Gallus gallus Uncharacterized protein (RAB41)

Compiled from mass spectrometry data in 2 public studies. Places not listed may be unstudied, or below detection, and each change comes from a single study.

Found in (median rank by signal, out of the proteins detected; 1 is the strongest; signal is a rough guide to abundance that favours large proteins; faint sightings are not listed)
- chondrogenic micromass culture | rank 530 of 5900 (1 study)
- brain | rank 1600 of 6300 (1 study)

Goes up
- day 15 vs day 1 of chondrogenic culture, in chondrogenic micromass cultures from chicken embryonic limb bud chondroprogenitor cells: 1.7-fold (n=3)
- day 6 vs day 1 of chondrogenic culture, in chondrogenic micromass cultures from chicken embryonic limb bud chondroprogenitor cells: 1.6-fold (n=3)